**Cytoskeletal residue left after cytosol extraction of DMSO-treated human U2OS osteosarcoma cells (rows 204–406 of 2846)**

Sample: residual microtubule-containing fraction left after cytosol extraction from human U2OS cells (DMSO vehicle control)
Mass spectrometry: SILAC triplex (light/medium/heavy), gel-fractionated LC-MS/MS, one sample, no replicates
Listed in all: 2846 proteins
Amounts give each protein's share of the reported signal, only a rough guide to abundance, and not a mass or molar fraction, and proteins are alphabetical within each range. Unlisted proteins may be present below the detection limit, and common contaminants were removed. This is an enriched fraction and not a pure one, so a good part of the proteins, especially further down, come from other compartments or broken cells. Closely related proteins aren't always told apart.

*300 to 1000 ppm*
gene	name	usual location
ABLIM1	Actin-binding LIM protein 1	cytoplasm and cytoskeleton
ACIN1	Apoptotic chromatin condensation inducer in the nucleus	nucleus and nucleoplasm
ALYREF	THO complex subunit 4	nucleus and cytoplasm
AP2B1	AP-2 complex subunit beta	cell membrane and membrane
APOBEC3B	DNA dC->dU-editing enzyme APOBEC-3B	nucleus
ATP5F1A	ATP synthase F(1) complex subunit alpha, mitochondrial	mitochondrion and cell membrane
ATP5PO	ATP synthase peripheral stalk subunit OSCP, mitochondrial	mitochondrion
BCAS2	Pre-mRNA-splicing factor SPF27	nucleus and nucleolus
BMS1	Ribosome biogenesis protein BMS1 homolog	nucleus and nucleolus
BOP1	Ribosome biogenesis protein BOP1	nucleus and nucleolus
BRIX1	Ribosome biogenesis protein BRX1 homolog	nucleus and nucleolus
CAPRIN1	Caprin-1	cytoplasm and cytoplasmic ribonucleoprotein granule
CAPZA1	F-actin-capping protein subunit alpha-1	cytoplasm and cytoskeleton
CAPZB	F-actin-capping protein subunit beta	cytoplasm and cytoskeleton
CAVIN1	Caveolae-associated protein 1	membrane and caveola
CBX5	Chromobox protein homolog 5	nucleus and chromosome
CCAR1	Cell division cycle and apoptosis regulator protein 1	cytoplasm and perinuclear region
CCAR2	Cell cycle and apoptosis regulator protein 2	nucleus and cytoplasm
CCT2	T-complex protein 1 subunit beta	cytoplasm
CCT5	T-complex protein 1 subunit epsilon	cytoplasm and cytoskeleton
CCT6A	T-complex protein 1 subunit zeta	cytoplasm
CDC5L	Cell division cycle 5-like protein	nucleus and cytoplasm
CEBPZ	CCAAT/enhancer-binding protein zeta	nucleus
CHERP	Calcium homeostasis endoplasmic reticulum protein	cytoplasm and perinuclear region
CKAP4	Cytoskeleton-associated protein 4	endoplasmic reticulum and cell membrane
CLIC1	Chloride intracellular channel protein 1	nucleus and cytoplasm
CLIC4	Chloride intracellular channel protein 4	cytoplasm and cytoskeleton
COPA	Coatomer subunit alpha	cytoplasm and Golgi
CSNK2B	Casein kinase II subunit beta	nucleus
CTTN	Src substrate cortactin	cytoplasm and cytoskeleton
DDB1	DNA damage-binding protein 1	cytoplasm and nucleus
DDX18	ATP-dependent RNA helicase DDX18	nucleus and nucleolus
DDX46	Probable ATP-dependent RNA helicase DDX46	nucleus and cajal body
DDX54	ATP-dependent RNA helicase DDX54	nucleus and nucleolus
DEK	Protein DEK	nucleus
DKC1	H/ACA ribonucleoprotein complex subunit DKC1	nucleus and nucleolus
DNTTIP2	Deoxynucleotidyltransferase terminal-interacting protein 2	nucleus and nucleolus
DPYSL2	Dihydropyrimidinase-related protein 2	cytoplasm and cytosol
DYNC1H1	Cytoplasmic dynein 1 heavy chain 1	cytoplasm and cytoskeleton
DYNLL2	Dynein light chain 2, cytoplasmic	cytoplasm and cytoskeleton
EBNA1BP2	Probable rRNA-processing protein EBP2	nucleus and nucleolus
EEF1B2	Elongation factor 1-beta	
EIF3A	Eukaryotic translation initiation factor 3 subunit A	cytoplasm
EIF3D	Eukaryotic translation initiation factor 3 subunit D	cytoplasm
EIF3E	Eukaryotic translation initiation factor 3 subunit E	cytoplasm and nucleus
EIF3G	Eukaryotic translation initiation factor 3 subunit G	cytoplasm and nucleus
EIF3H	Eukaryotic translation initiation factor 3 subunit H	cytoplasm
EIF3I	Eukaryotic translation initiation factor 3 subunit I	cytoplasm
EIF3K	Eukaryotic translation initiation factor 3 subunit K	nucleus and cytoplasm
EIF3L	Eukaryotic translation initiation factor 3 subunit L	cytoplasm
EIF3M	Eukaryotic translation initiation factor 3 subunit M	cytoplasm
EIF4A1	Eukaryotic initiation factor 4A-I	cytoplasm and perinuclear region
EIF5A/EIF5AL1	Eukaryotic translation initiation factor 5A-1	cytoplasm and nucleus
ERH	Enhancer of rudimentary homolog	nucleus
ESF1	ESF1 homolog	nucleus and nucleolus
EZR	Ezrin	apical cell membrane and cell projection
FASN	Fatty acid synthase	cytoplasm and melanosome
FAU	Ubiquitin-like FUBI-ribosomal protein eS30 fusion protein	cytoplasm and nucleus
FBL	rRNA 2'-O-methyltransferase fibrillarin	nucleus and nucleolus
FHL2	Four and a half LIM domains protein 2	cytoplasm and nucleus
FN1	Fibronectin	secreted and extracellular space
FTSJ3	pre-rRNA 2'-O-ribose RNA methyltransferase FTSJ3	nucleus and nucleolus
GCN1	Stalled ribosome sensor GCN1	cytoplasm
GNB2	Guanine nucleotide-binding protein G(I)/G(S)/G(T) subunit beta-2	cytoplasm and perinuclear region
GOLGA2	Golgin subfamily A member 2	Golgi and endoplasmic reticulum
GRSF1	G-rich sequence factor 1	mitochondrion and cytoplasm
H1-0	Histone H1.0	nucleus and chromosome
H1-10	Histone H1.10	nucleus and chromosome
HCFC1	Host cell factor 1	cytoplasm and nucleus
HDLBP	Vigilin	cytoplasm and nucleus
HEATR1	HEAT repeat-containing protein 1	nucleus and nucleolus
HNRNPA0	Heterogeneous nuclear ribonucleoprotein A0	nucleus
HNRNPR	Heterogeneous nuclear ribonucleoprotein R	nucleus and microsome
HNRNPUL2	Heterogeneous nuclear ribonucleoprotein U-like protein 2	nucleus
HSD17B10	3-hydroxyacyl-CoA dehydrogenase type-2	mitochondrion
HSP90AB1	Heat shock protein HSP 90-beta	cytoplasm and melanosome
HSP90B1	Endoplasmin	endoplasmic reticulum and sarcoplasmic reticulum lumen
HSPA5	Endoplasmic reticulum chaperone BiP	endoplasmic reticulum and melanosome
HSPA6/HSPA7	Heat shock 70 kDa protein 6	
HSPB1	Heat shock protein beta-1	cytoplasm and nucleus
HSPE1	10 kDa heat shock protein, mitochondrial	mitochondrion
KPNA2	Importin subunit alpha-1	cytoplasm and nucleus
KPNB1	Importin subunit beta-1	cytoplasm and nucleus
KTN1	Kinectin	endoplasmic reticulum
LGALS1	Galectin-1	secreted and extracellular space
LUZP1	Leucine zipper protein 1	cytoplasm and cytoskeleton
MACROH2A1	Core histone macro-H2A.1	nucleus and chromosome
MAGOHB	Protein mago nashi homolog 2	nucleus
MAP1A	Microtubule-associated protein 1A	cytoplasm and cytoskeleton
MAP4	Microtubule-associated protein 4	cytoplasm and cytoskeleton
MAPRE1	Microtubule-associated protein RP/EB family member 1	cytoplasm and cytoskeleton
MDH2	Malate dehydrogenase, mitochondrial	mitochondrion
MDN1	Midasin	nucleus and nucleolus
MPHOSPH10	U3 small nucleolar ribonucleoprotein protein MPP10	nucleus and nucleolus
MSN	Moesin	cell membrane and cytoplasm
MTREX	Exosome RNA helicase MTR4	nucleus and nucleoplasm
MYBBP1A	Myb-binding protein 1A	cytoplasm and nucleus
MYH10	Myosin-10	cell projection and lamellipodium
NACA	Nascent polypeptide-associated complex subunit alpha, muscle-specific form	cytoplasm and nucleus
NAT10	RNA cytidine acetyltransferase	nucleus and nucleolus
NCOR2	Nuclear receptor corepressor 2	nucleus
NHP2	H/ACA ribonucleoprotein complex subunit 2	nucleus and nucleolus
NIFK	MKI67 FHA domain-interacting nucleolar phosphoprotein	nucleus and nucleolus
NME1	Nucleoside diphosphate kinase A	cytoplasm and nucleus
NOLC1	Nucleolar and coiled-body phosphoprotein 1	nucleus and nucleolus
NOP16	Nucleolar protein 16	nucleus and nucleolus
NOP58	Nucleolar protein 58	nucleus and nucleolus
NUDT21	Cleavage and polyadenylation specificity factor subunit 5	nucleus and cytoplasm
NUP133	Nuclear pore complex protein Nup133	nucleus and nuclear pore complex
NUP155	Nuclear pore complex protein Nup155	nucleus and nuclear pore complex
NUP160	Nuclear pore complex protein Nup160	nucleus and nuclear pore complex
NUP205	Nuclear pore complex protein Nup205	nucleus and nuclear pore complex
NUP93	Nuclear pore complex protein Nup93	nucleus and nuclear pore complex
NUP98	Nuclear pore complex protein Nup98-Nup96	nucleus and nuclear pore complex
PALM2AKAP2	PALM2-AKAP2 fusion protein	apical cell membrane
PCBP1	Poly(rC)-binding protein 1	nucleus and cytoplasm
PDCD11	Protein RRP5 homolog	nucleus and nucleolus
PDHB	Pyruvate dehydrogenase E1 component subunit beta, mitochondrial	mitochondrion
PDLIM4	PDZ and LIM domain protein 4	cytoplasm and cytoskeleton
PDLIM7	PDZ and LIM domain protein 7	cytoplasm and cytoskeleton
PELP1	Proline-, glutamic acid- and leucine-rich protein 1	nucleus and nucleolus
PFN1	Profilin-1	cytoplasm and cytoskeleton
PKM	Pyruvate kinase PKM	cytoplasm and nucleus
PPIB	Peptidyl-prolyl cis-trans isomerase B	virion and endoplasmic reticulum
PPP1R12A	Protein phosphatase 1 regulatory subunit 12A	cytoplasm and cytoskeleton
PPP1R9B	Neurabin-2	cytoplasm and cytoskeleton
PPP2CA	Serine/threonine-protein phosphatase 2A catalytic subunit alpha isoform	cytoplasm and nucleus
PRDX3	Thioredoxin-dependent peroxide reductase, mitochondrial	mitochondrion and cytoplasm
PRPF19	Pre-mRNA-processing factor 19	nucleus and nucleoplasm
PRPF40A	Pre-mRNA-processing factor 40 homolog A	nucleus
QKI	KH domain-containing RNA-binding protein QKI	nucleus and cytoplasm
RANBP2	E3 SUMO-protein ligase RanBP2	nucleus and nuclear pore complex
RANGAP1	Ran GTPase-activating protein 1	cytoplasm and nucleus
RBM10	RNA-binding protein 10	nucleus
RBM12B	RNA-binding protein 12B	
RBM25	RNA-binding protein 25	nucleus and cytoplasm
RBM3	RNA-binding protein 3	nucleus and cytoplasm
RBM4	RNA-binding protein 4	nucleus and nucleolus
RBM8A	RNA-binding protein 8A	nucleus and cytoplasm
RBMX	RNA-binding motif protein, X chromosome	nucleus
RPL14	Large ribosomal subunit protein eL14	cytoplasm
RPL29	Large ribosomal subunit protein eL29	cytoplasm
RPL35A	Large ribosomal subunit protein eL33	cytoplasm
RPL37A	Large ribosomal subunit protein eL43	cytoplasm
RPL39/RPL39P5	Large ribosomal subunit protein eL39	cytoplasm
RPS10/RPS10P5	Small ribosomal subunit protein eS10	cytoplasm and nucleus
RPS21	Small ribosomal subunit protein eS21	cytoplasm and cytosol
RPS27	Small ribosomal subunit protein eS27	cytoplasm and nucleus
RPS28	Small ribosomal subunit protein eS28	cytoplasm and cytosol
RPS29	Small ribosomal subunit protein uS14	cytoplasm and cytosol
RRP12	RRP12-like protein	nucleus and nucleolus
SAP18	Histone deacetylase complex subunit SAP18	nucleus and cytoplasm
SART1	U4/U6.U5 tri-snRNP-associated protein 1	nucleus
SEPTIN11	Septin-11	cytoplasm and cytoskeleton
SEPTIN7	Septin-7	cytoplasm and chromosome
SEPTIN9	Septin-9	cytoplasm and cytoskeleton
SF3A3	Splicing factor 3A subunit 3	nucleus
SFN	14-3-3 protein sigma	cytoplasm and nucleus
SMARCA5	SWI/SNF-related matrix-associated actin-dependent regulator of chromatin subfamily A member 5	nucleus and chromosome
SMARCC1	SWI/SNF complex subunit SMARCC1	nucleus and cytoplasm
SMARCC2	SWI/SNF complex subunit SMARCC2	nucleus
SNRNP70	U1 small nuclear ribonucleoprotein 70 kDa	nucleus and nucleoplasm
SNRPA1	U2 small nuclear ribonucleoprotein A'	nucleus
SNRPF	Small nuclear ribonucleoprotein F	cytoplasm and cytosol
SNRPG/SNRPGP15	Small nuclear ribonucleoprotein G	cytoplasm and cytosol
SRRM1	Serine/arginine repetitive matrix protein 1	nucleus
SRRM2	Serine/arginine repetitive matrix protein 2	nucleus
SRRT	Serrate RNA effector molecule homolog	nucleus and nucleoplasm
SRSF10	Serine/arginine-rich splicing factor 10	nucleus and cytoplasm
SRSF6	Serine/arginine-rich splicing factor 6	nucleus
SRSF9	Serine/arginine-rich splicing factor 9	nucleus
SSR4	Translocon-associated protein subunit delta	endoplasmic reticulum
STAU1	Double-stranded RNA-binding protein Staufen homolog 1	cytoplasm and rough endoplasmic reticulum
STIP1	Stress-induced-phosphoprotein 1	cytoplasm and nucleus
STOML2	Stomatin-like protein 2, mitochondrial	cell membrane and mitochondrion
SUPT16H	FACT complex subunit SPT16	nucleus and chromosome
SYMPK	Symplekin	cytoplasm and cytoskeleton
SYNCRIP	Heterogeneous nuclear ribonucleoprotein Q	cytoplasm and microsome
SYNPO	Synaptopodin	cytoplasm and cytoskeleton
TARDBP	TAR DNA-binding protein 43	nucleus and cytoplasm
TJP1	Tight junction protein 1	cell membrane and cell junction
TLN1	Talin-1	cell projection and ruffle membrane
TMOD3	Tropomodulin-3	cytoplasm and cytoskeleton
TPI1	Triosephosphate isomerase	cytoplasm
TRA2A	Transformer-2 protein homolog alpha	nucleus
TRIM28	Transcription intermediary factor 1-beta	nucleus
TUBA1A	Tubulin alpha-1A chain	cytoplasm and cytoskeleton
TUBB3	Tubulin beta-3 chain	cytoplasm and cytoskeleton
TUBB8	Tubulin beta-8 chain	cytoplasm and cytoskeleton
U2AF1/U2AF1L4	Splicing factor U2AF 35 kDa subunit	nucleus
U2AF2	Splicing factor U2AF 65 kDa subunit	nucleus
UBAP2L	Ubiquitin-associated protein 2-like	nucleus and chromosome
UBE2I	SUMO-conjugating enzyme UBC9	nucleus and cytoplasm
UQCRFS1/UQCRFS1P1	Cytochrome b-c1 complex subunit Rieske, mitochondrial	mitochondrion
UTP14A	U3 small nucleolar RNA-associated protein 14 homolog A	nucleus and nucleolus
VARS1	Valine--tRNA ligase	
WDR12	Ribosome biogenesis protein WDR12	nucleus and nucleolus
XPO1	Exportin-1	cytoplasm and nucleus
XRCC5	X-ray repair cross-complementing protein 5	nucleus and nucleolus
YBX1	Y-box-binding protein 1	cytoplasm and nucleus
YLPM1	YLP motif-containing protein 1	nucleus
YWHAB	14-3-3 protein beta/alpha	cytoplasm and melanosome
YWHAE	14-3-3 protein epsilon	nucleus and cytoplasm